Title: Sus scrofa Dihydropyrimidine dehydrogenase [NADP(+)] (DPYD)

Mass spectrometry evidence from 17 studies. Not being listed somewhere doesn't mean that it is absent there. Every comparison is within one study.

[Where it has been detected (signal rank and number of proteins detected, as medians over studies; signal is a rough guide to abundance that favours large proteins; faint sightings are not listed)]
- kidney — #320 of 3300 (1 study)
- pituitary gland — #510 of 6400 (1 study)
- liver — #730 of 3700 (2 studies, 550 to 900)
- liver — #630 of 1500 (1 study)
- pancreas — #1400 of 6500 (2 studies, 1100 to 1700)
- ileum — #1300 of 3300 (1 study)
- stomach pylorus — #1300 of 3000 (1 study)
- duodenum — #1400 of 3500 (1 study)
- adenohypophysis — #1200 of 2600 (1 study)
- jejunum — #1400 of 3500 (1 study)
- distal colon — #1400 of 3200 (1 study)
- breast — #1400 of 2200 (1 study)
- lung — #2400 of 6100 (1 study)
- stomach fundus — #1600 of 2400 (1 study)
- airway leukocytes — #1600 of 2400 (1 study)
- granulosa cells — #2000 of 3100 (1 study)
- pancreatic ductal organoids — #3400 of 8300 (1 study)
- longissimus dorsi muscle — #3000 of 5100 (1 study)
- left atrium — #3300 of 5200 (1 study)
- right atrium — #3400 of 5200 (1 study)

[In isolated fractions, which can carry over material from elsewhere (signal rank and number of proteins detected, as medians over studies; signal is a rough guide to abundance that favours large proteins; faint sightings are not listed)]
- kidney, cytosol — #340 of 1600 (1 study)
- liver, cytosol — #340 of 1300 (1 study)